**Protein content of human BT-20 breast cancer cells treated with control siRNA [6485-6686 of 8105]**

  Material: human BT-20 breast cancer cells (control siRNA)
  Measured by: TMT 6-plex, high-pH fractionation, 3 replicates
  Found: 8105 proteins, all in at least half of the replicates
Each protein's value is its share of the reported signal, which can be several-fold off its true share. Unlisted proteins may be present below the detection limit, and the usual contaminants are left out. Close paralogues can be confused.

  Frataxin, mitochondrial (FXN)	10 ppm
  Ubiquitin carboxyl-terminal hydrolase 1 (USP1)	10 ppm
  Ubiquinone biosynthesis monooxygenase COQ6, mitochondrial (COQ6)	10 ppm
  Ectonucleotide pyrophosphatase/phosphodiesterase family member 1 (ENPP1)	10 ppm
  Polyhomeotic-like protein 1 (PHC1)	10 ppm
  DDB1- and CUL4-associated factor 10 (DCAF10)	10 ppm
  DNA polymerase eta (POLH)	10 ppm
  Tumor protein p63-regulated gene 1-like protein (TPRG1L)	10 ppm
  Ferric-chelate reductase 1 (FRRS1)	10 ppm
  Segment polarity protein dishevelled homolog DVL-2 (DVL2)	10 ppm
  Transmembrane protein 141 (TMEM141)	9.9 ppm
  Diacylglycerol kinase zeta (DGKZ)	9.9 ppm
  tRNA (32-2'-O)-methyltransferase regulator THADA (THADA)	9.9 ppm
  Complement C3 (C3)	9.9 ppm
  Exostosin-like 3 (EXTL3)	9.9 ppm
  Transmembrane protein 179B (TMEM179B)	9.9 ppm
  Prickle planar cell polarity protein 3 (PRICKLE3)	9.9 ppm
  Adipose-secreted signaling protein (ADISSP)	9.9 ppm
  Interferon regulatory factor 5 (IRF5)	9.9 ppm
  Mitochondrial inner membrane protease subunit 1 (IMMP1L)	9.9 ppm
  Transmembrane protein 54 (TMEM54)	9.9 ppm
  Aryl hydrocarbon receptor nuclear translocator (ARNT)	9.9 ppm
  Type 2 phosphatidylinositol 4,5-bisphosphate 4-phosphatase (PIP4P2)	9.9 ppm
  AT-rich interactive domain-containing protein 3A (ARID3A)	9.8 ppm
  Forkhead box protein M1 (FOXM1)	9.8 ppm
  Broad substrate specificity ATP-binding cassette transporter ABCG2 (ABCG2)	9.8 ppm
  Methylmalonic aciduria and homocystinuria type D protein, mitochondrial (MMADHC)	9.8 ppm
  Histone chaperone ASF1A (ASF1A)	9.8 ppm
  GAS2-like protein 3 (GAS2L3)	9.8 ppm
  Histone deacetylase complex subunit SAP30L (SAP30L)	9.8 ppm
  CREB-regulated transcription coactivator 3 (CRTC3)	9.8 ppm
  Diacylglycerol kinase epsilon (DGKE)	9.8 ppm
  Tastin (TROAP)	9.8 ppm
  Zinc finger protein 580 (ZNF580)	9.8 ppm
  Deoxyhypusine hydroxylase (DOHH)	9.8 ppm
  Pleckstrin (PLEK)	9.8 ppm
  Retrotransposon Gag-like protein 8C (RTL8C)	9.7 ppm
  E3 ubiquitin-protein ligase RNF181 (RNF181)	9.7 ppm
  Ribonuclease H1 (RNASEH1)	9.7 ppm
  Serine/threonine-protein kinase 38-like (STK38L)	9.7 ppm
  Phosphatidylserine synthase 2 (PTDSS2)	9.7 ppm
  TBC1 domain family member 20 (TBC1D20)	9.7 ppm
  Centriolin (CNTRL)	9.7 ppm
  Complex I assembly factor TMEM126B, mitochondrial (TMEM126B)	9.7 ppm
  E3 ubiquitin-protein ligase UBR3 (UBR3)	9.7 ppm
  Seizure 6-like protein 2 (SEZ6L2)	9.7 ppm
  Ankyrin repeat domain-containing protein 2 (ANKRD2)	9.7 ppm
  STAGA complex 65 subunit gamma (SUPT7L)	9.7 ppm
  Activated CDC42 kinase 1 (TNK2)	9.7 ppm
  BTB/POZ domain-containing protein KCTD1 (KCTD1)	9.6 ppm
  NGFI-A-binding protein 1 (NAB1)	9.6 ppm
  Protein FAM193A (FAM193A)	9.6 ppm
  BTB/POZ domain-containing protein KCTD15 (KCTD15)	9.6 ppm
  Procathepsin L (CTSL)	9.6 ppm
  Mitochondrial fission regulator 2 (MTFR2)	9.6 ppm
  Coronin-1A (CORO1A)	9.6 ppm
  Putative RNA polymerase II subunit B1 CTD phosphatase RPAP2 (RPAP2)	9.6 ppm
  POTE ankyrin domain family member F (POTEF)	9.6 ppm
  MAP3K12-binding inhibitory protein 1 (MBIP)	9.6 ppm
  CWF19-like protein 1 (CWF19L1)	9.6 ppm
  1-acyl-sn-glycerol-3-phosphate acyltransferase beta (AGPAT2)	9.5 ppm
  Nesprin-3 (SYNE3)	9.5 ppm
  Protein FosB (FOSB)	9.5 ppm
  Zinc finger protein 578 (ZNF578)	9.5 ppm
  Coiled-coil-helix-coiled-coil-helix domain-containing protein 5 (CHCHD5)	9.5 ppm
  Alternative protein MKKS (MKKS)	9.5 ppm
  Small integral membrane protein 7 (SMIM7)	9.5 ppm
  Zinc finger protein 574 (ZNF574)	9.5 ppm
  NIPA-like protein 3 (NIPAL3)	9.5 ppm
  Interferon-related developmental regulator 2 (IFRD2)	9.5 ppm
  Leucine-rich repeat-containing protein 42 (LRRC42)	9.5 ppm
  Zinc finger protein 706 (ZNF706)	9.5 ppm
  Ubiquitin thioesterase OTUB2 (OTUB2)	9.5 ppm
  RANBP2-like and GRIP domain-containing protein 1 (RGPD1)	9.5 ppm
  Mesothelin (MSLN)	9.4 ppm
  Transmembrane protein 160 (TMEM160)	9.4 ppm
  Pseudouridine-5'-phosphatase (PUDP)	9.4 ppm
  E2F-associated phosphoprotein (EAPP)	9.4 ppm
  Threonine--tRNA ligase 2, cytoplasmic (TARS3)	9.4 ppm
  Endonuclease 8-like 1 (NEIL1)	9.4 ppm
  Myocyte-specific enhancer factor 2D (MEF2D)	9.4 ppm
  Microtubule cross-linking factor 1 (MTCL1)	9.4 ppm
  Zinc finger protein 600 (ZNF600)	9.4 ppm
  Transcription regulator protein BACH1 (BACH1)	9.4 ppm
  DNA-directed RNA polymerase II subunit RPB11-b2 (POLR2J3)	9.4 ppm
  Palmitoyltransferase ZDHHC7 (ZDHHC7)	9.4 ppm
  Polycomb protein SCMH1 (SCMH1)	9.3 ppm
  ETS domain-containing protein Elk-4 (ELK4)	9.3 ppm
  UPF0669 protein C6orf120 (C6orf120)	9.3 ppm
  TERF1-interacting nuclear factor 2 (TINF2)	9.3 ppm
  Transmembrane protein 39A (TMEM39A)	9.3 ppm
  NF-kappa-B inhibitor-interacting Ras-like protein 2 (NKIRAS2)	9.3 ppm
  Sodium/hydrogen exchanger 8 (SLC9A8)	9.3 ppm
  E3 ubiquitin-protein ligase SIAH1 (SIAH1)	9.3 ppm
  Transcription factor SPT20 homolog (SUPT20H)	9.3 ppm
  Oxysterol-binding protein-related protein 1 (OSBPL1A)	9.3 ppm
  N-acetyllactosaminide beta-1,6-N-acetylglucosaminyl-transferase (GCNT2)	9.3 ppm
  Uncharacterized protein C11orf52 (C11orf52)	9.3 ppm
  Katanin-interacting protein (KATNIP)	9.3 ppm
  [Pyruvate dehydrogenase [acetyl-transferring]]-phosphatase 2, mitochondrial (PDP2)	9.3 ppm
  E3 ubiquitin-protein ligase TRIM62 (TRIM62)	9.3 ppm
  Intraflagellar transport protein 25 homolog (IFT25)	9.3 ppm
  Histone-lysine N-methyltransferase SUV39H2 (SUV39H2)	9.3 ppm
  Apolipoprotein L6 (APOL6)	9.3 ppm
  Transcription factor HES-1 (HES1)	9.3 ppm
  MRG/MORF4L-binding protein (MRGBP)	9.2 ppm
  Histone-lysine N-methyltransferase SUV39H1 (SUV39H1)	9.2 ppm
  General transcription factor II-I repeat domain-containing protein 1 (GTF2IRD1)	9.2 ppm
  Protein NCBP2AS2 (NCBP2AS2)	9.2 ppm
  Glucose-6-phosphatase 3 (G6PC3)	9.2 ppm
  Homeobox protein TGIF1 (TGIF1)	9.2 ppm
  DNA repair and recombination protein RAD54B (RAD54B)	9.2 ppm
  Gametogenetin-binding protein 2 (GGNBP2)	9.2 ppm
  Cytosolic endo-beta-N-acetylglucosaminidase (ENGASE)	9.2 ppm
  Xylosyltransferase 1 (XYLT1)	9.2 ppm
  Biogenesis of lysosome-related organelles complex 1 subunit 2 (BLOC1S2)	9.2 ppm
  Intraflagellar transport protein 22 homolog (IFT22)	9.2 ppm
  Kinesin heavy chain isoform 5C (KIF5C)	9.2 ppm
  Mth938 domain-containing protein (AAMDC)	9.2 ppm
  Diphthine methyltransferase (DPH7)	9.2 ppm
  Centrosomal protein of 76 kDa (CEP76)	9.2 ppm
  Uncharacterized protein CXorf38 (CXorf38)	9.2 ppm
  Serine/threonine-protein kinase Nek4 (NEK4)	9.2 ppm
  von Willebrand factor A domain-containing protein 5B2 (VWA5B2)	9.2 ppm
  Cytosolic Fe-S cluster assembly factor NUBP2 (NUBP2)	9.1 ppm
  Palladin (PALLD)	9.1 ppm
  ABCB9 protein (ABCB9)	9.1 ppm
  E3 ubiquitin-protein ligase TRAF7 (TRAF7)	9.1 ppm
  DNA dC->dU-editing enzyme APOBEC-3F (APOBEC3F)	9.1 ppm
  E3 SUMO-protein ligase PIAS3 (PIAS3)	9.1 ppm
  Oxidoreductase-like domain-containing protein 1 (OXLD1)	9.1 ppm
  Zinc finger protein 646 (ZNF646)	9.1 ppm
  Gamma-tubulin complex component 6 (TUBGCP6)	9.1 ppm
  Epsin-3 (EPN3)	9.1 ppm
  Autophagy-related protein 101 (ATG101)	9.1 ppm
  Ribonuclease P/MRP protein subunit POP5 (POP5)	9.1 ppm
  Sulfiredoxin-1 (SRXN1)	9 ppm
  Kelch-like protein 36 (KLHL36)	9 ppm
  TGF-beta receptor type-2 (TGFBR2)	9 ppm
  Connector enhancer of kinase suppressor of ras 1 (CNKSR1)	9 ppm
  GTP cyclohydrolase 1 feedback regulatory protein (GCHFR)	9 ppm
  Protein arginine N-methyltransferase 2 (PRMT2)	9 ppm
  Tafazzin (TAFAZZIN)	9 ppm
  U6 snRNA phosphodiesterase 1 (USB1)	9 ppm
  Retinoic acid receptor RXR-beta (RXRB)	9 ppm
  Ceramide-1-phosphate transfer protein (CPTP)	9 ppm
  Protein Smaug homolog 1 (SAMD4A)	9 ppm
  Ras and Rab interactor 1 (RIN1)	9 ppm
  E3 ubiquitin-protein ligase Hakai (CBLL1)	9 ppm
  Protein FAM234B (FAM234B)	9 ppm
  Protein CLEC16A (CLEC16A)	9 ppm
  Protein angel homolog 2 (ANGEL2)	9 ppm
  E3 SUMO-protein ligase NSE2 (NSMCE2)	8.9 ppm
  Meiosis regulator and mRNA stability factor 1 (MARF1)	8.9 ppm
  Transcription initiation factor TFIID subunit 11 (TAF11)	8.9 ppm
  tRNA wybutosine-synthesizing protein 4 (LCMT2)	8.9 ppm
  Mediator of RNA polymerase II transcription subunit 9 (MED9)	8.9 ppm
  Nocturnin (NOCT)	8.9 ppm
  Ribosomal protein S6 kinase beta-1 (RPS6KB1)	8.9 ppm
  Oxysterols receptor LXR-beta (NR1H2)	8.9 ppm
  Ubiquitin-conjugating enzyme E2 D3 (UBE2D3)	8.8 ppm
  Roquin-2 (RC3H2)	8.8 ppm
  Dynein light chain Tctex-type 3 (DYNLT3)	8.8 ppm
  GEL complex subunit OPTI (RAB5IF)	8.8 ppm
  Sentrin-specific protease 7 (SENP7)	8.8 ppm
  GON-4-like protein (GON4L)	8.8 ppm
  Vacuolar protein sorting-associated protein 26C (VPS26C)	8.8 ppm
  Folylpolyglutamate synthase, mitochondrial (FPGS)	8.8 ppm
  Probable aminopeptidase NPEPL1 (NPEPL1)	8.8 ppm
  Transmembrane protein 59 (TMEM59)	8.8 ppm
  Protein FAM185A (FAM185A)	8.8 ppm
  Serine incorporator 1 (SERINC1)	8.8 ppm
  Protein YIPF6 (YIPF6)	8.8 ppm
  Zinc finger protein 24 (ZNF24)	8.7 ppm
  Myotubularin-related protein 9 (MTMR9)	8.7 ppm
  Mitochondrial pyruvate carrier 1 (MPC1)	8.7 ppm
  Retinoblastoma-like protein 1 (RBL1)	8.7 ppm
  Sterile alpha motif domain-containing protein 9-like (SAMD9L)	8.7 ppm
  Zinc finger protein 385A (ZNF385A)	8.7 ppm
  BAG family molecular chaperone regulator 4 (BAG4)	8.7 ppm
  Transcription factor E2-alpha (TCF3)	8.6 ppm
  von Hippel-Lindau disease tumor suppressor (VHL)	8.6 ppm
  Protein fem-1 homolog B (FEM1B)	8.6 ppm
  DnaJ homolog subfamily A member 4 (DNAJA4)	8.6 ppm
  Ras-related C3 botulinum toxin substrate 3 (RAC3)	8.6 ppm
  Integrin beta-1-binding protein 1 (ITGB1BP1)	8.6 ppm
  Zinc finger and BTB domain-containing protein 41 (ZBTB41)	8.6 ppm
  Ribitol 5-phosphate transferase FKRP (FKRP)	8.6 ppm
  Copper transport protein ATOX1 (ATOX1)	8.6 ppm
  Ubiquitin carboxyl-terminal hydrolase 25 (USP25)	8.6 ppm
  Cytoplasmic phosphatidylinositol transfer protein 1 (PITPNC1)	8.6 ppm
  Ubiquitin-conjugating enzyme E2 D1 (UBE2D1)	8.6 ppm
  PHD finger protein 20 (PHF20)	8.6 ppm
  RING finger protein 223 (RNF223)	8.6 ppm
  Inositol hexakisphosphate kinase 1 (IP6K1)	8.5 ppm
  NAD-dependent protein deacylase sirtuin-6 (SIRT6)	8.5 ppm
  Centromere protein W (CENPW)	8.5 ppm
  BLOC-2 complex member HPS5 (HPS5)	8.5 ppm
  HCG2020143, isoform CRA_b (BSCL2)	8.5 ppm
  Inositol monophosphatase 1 (IMPA1)	8.5 ppm
  BTB/POZ domain-containing protein KCTD9 (KCTD9)	8.5 ppm
  Sarcoplasmic/endoplasmic reticulum calcium ATPase regulator ARLN (ARLN)	8.5 ppm